Methanococcus maripaludis MMP1488 – Modulator of DNA gyrase

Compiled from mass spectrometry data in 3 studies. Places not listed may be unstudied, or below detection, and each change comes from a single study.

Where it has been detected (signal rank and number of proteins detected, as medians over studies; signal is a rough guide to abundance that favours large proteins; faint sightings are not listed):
- cultured cells — no. 460 of 730 (3 studies, 420 to 550)
- cultured cells (Methanococcus maripaludis with Desulfovibrio vulgaris) — no. 1700 of 3000 (1 study)

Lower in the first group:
- HR2 coculture sample 1000 vs ancestral coculture, in syntrophic coculture of Methanococcus maripaludis and Desulfovibrio vulgaris: 1.8-fold (n=5)